# Chlorocebus sabaeus Protein phosphatase, Mg2+/Mn2+ dependent 1F (PPM1F) [A0A0D9RMN8]

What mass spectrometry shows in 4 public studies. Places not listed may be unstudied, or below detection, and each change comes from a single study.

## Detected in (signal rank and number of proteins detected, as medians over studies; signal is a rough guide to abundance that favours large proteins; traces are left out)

• Vero E6 cells (Chlorocebus sabaeus with Severe acute respiratory syndrome coronavirus 2) | no. 2500 of 4400 (3 studies, 1100 to 3900)
• COS-7 cells | no. 4100 of 7900 (1 study)
• Vero E6 cells | no. 4200 of 6100 (1 study)